Title: PACSIN2 (Protein kinase C and casein kinase substrate in neurons 2), Felis catus [A0ABI7Y6R8]

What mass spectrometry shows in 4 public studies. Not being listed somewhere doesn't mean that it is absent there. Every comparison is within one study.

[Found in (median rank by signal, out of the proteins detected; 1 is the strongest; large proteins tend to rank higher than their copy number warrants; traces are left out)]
- renal medulla  rank 470 of 2400 (1 study)
- renal cortex  rank 560 of 2600 (1 study)
- connective tissue  rank 820 of 1800 (1 study)
- oocytes  rank 1300 of 3200 (1 study)
- brain  rank 830 of 1300 (1 study)